Caenorhabditis elegans CELE_F13G3.7 SLC (SoLute Carrier) homolog

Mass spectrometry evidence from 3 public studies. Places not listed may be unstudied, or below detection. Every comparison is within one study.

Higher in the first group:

• day 6 vs day 0, wild type — insoluble protein aggregates from Caenorhabditis elegans — 1.6x (n=3)
• ufd-3 mutant vs wild type — whole Caenorhabditis elegans worms — 2.4x (n=3)

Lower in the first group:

• UV-B (60 mJ/cm2, 6 h) vs mock treatment — whole L1 larvae of Caenorhabditis elegans lin-52(n771) mutants — 2.5x (n=5)